**Polar metabolites in mouse lumbar (L4–L5) dorsal root ganglia, targeted HILIC negative mode**

Dorsal root ganglia hold the cell bodies of primary sensory neurons together with surrounding satellite glia. Here, L4–L5 ganglia were dissected from mice four weeks after receiving a control AAV9 vector carrying the sensory-neuron Pirt promoter without Cre. Several ganglia were pooled per sample, extracted in cold methanol–water, and profiled with a targeted hydrophilic-interaction LC-MS panel in negative ion mode.

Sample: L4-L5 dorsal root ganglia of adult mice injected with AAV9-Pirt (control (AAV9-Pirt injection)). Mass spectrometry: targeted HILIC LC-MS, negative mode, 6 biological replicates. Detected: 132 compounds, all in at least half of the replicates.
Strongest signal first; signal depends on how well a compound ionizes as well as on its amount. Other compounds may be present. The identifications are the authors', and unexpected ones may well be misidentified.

Choline; Glutamic acid; Hypoxanthine; Creatine; Taurine; Carnitine; Glutamine; Glutathione disulfide; Nicotinamide.
Phenylalanine; Adenosine; Xanthine; Inosine; myo-Inositol; Aspartic acid; Glucose 1,6-bisphosphate; Guanosine; Histidine.
Malic acid; Alanine; UTP; Citrulline; Lactic acid; Glyceric acid 2-phosphate; Xylulose 5-phosphate; Leucine; Ribulose 5-phosphate.
Ribose 5-phosphate; 4-Hydroxyproline; 1-Methyladenosine; Threonine; Pantothenic acid; Glutathione; Tyrosine; 3-Hydroxybutyric acid; Homoserine.
Serine; Tryptophan; 3-Methylhistidine; Arginine; UMP; Isoleucine; UDP; GTP; Methionine.
Succinic acid; Uridine; 2-Hydroxyglutaric acid; Glycerol 3-phosphate; Creatinine; ADP; Citric acid; Pyroglutamic acid; Valine.
Uric acid; Glucose 6-phosphate; 2-Oxoglutaric acid; Ornithine; AMP; Lysine; Glucose 1-phosphate; Asparagine; Dihydroxyacetone phosphate.
Fumaric acid; Fructose 6-phosphate; Cytidine; 12(S)-HETE; 3-Hydroxy-3-methylbutyric acid; Adenine; Guanidoacetic acid; 6-Phosphogluconic acid; Allantoin.
4-Trimethylammoniobutanoic acid; Acetylglycine; Homogentisic acid; S-Adenosylhomocysteine; Xanthosine; GDP; Gluconic acid: detected in 5 of 6; Benzoic acid; GMP.
5-Hydroxyindoleacetic acid; Phosphoenolpyruvic acid; Indoxyl sulfate; 13-HODE; Glycine; Glutaric acid; Argininosuccinic acid; GABA; Leucic acid.
Maleic acid; Oxalic acid; Cytosine: detected in 4 of 6; Mevalonic acid; IMP; Malonic acid; Pyruvic acid; NADH; Citraconic acid.
Glyceraldehyde 3-phosphate; Cysteamine: detected in 5 of 6; Kynurenine; 3-Methyl-2-oxobutanoic acid; Betaine: detected in 5 of 6; Orotic acid; 3-Methyl-2-oxovaleric acid; Glucuronic acid; Cystathionine.
Dimethylglycine; Pyridoxal 5'-phosphate: detected in 5 of 6; Shikimic acid; Agmatine; 4-Methyl-2-oxovaleric acid: detected in 5 of 6; Uracil; Tyramine; Sarcosine: detected in 5 of 6; ADP-ribose 2'-phosphate.
Isocitric acid; Adipic acid; Xanthurenic acid; 5-Aminopentanoic acid; Nicotinic acid; Homovanillic acid: detected in 4 of 6; 3-Hydroxyanthranilic acid: detected in 5 of 6; Indolelactic acid: detected in 5 of 6; 3-Aminoisobutanoic acid: detected in 5 of 6.
Glucose; Tryptamine: detected in 5 of 6; Spermine; N-Acetylputrescine: detected in 4 of 6; Kynurenic acid: detected in 3 of 6; Serotonin: detected in 3 of 6.

Choline, glutamic acid, creatine, taurine and carnitine rank near the top, a profile typical of nervous tissue rich in osmolytes and energy-buffering metabolites. Hypoxanthine and inosine are also prominent, which can partly reflect ATP breakdown between dissection and freezing. Signal in a targeted panel also depends on each compound's ionization, so ranks across different compounds are only a rough guide to amount.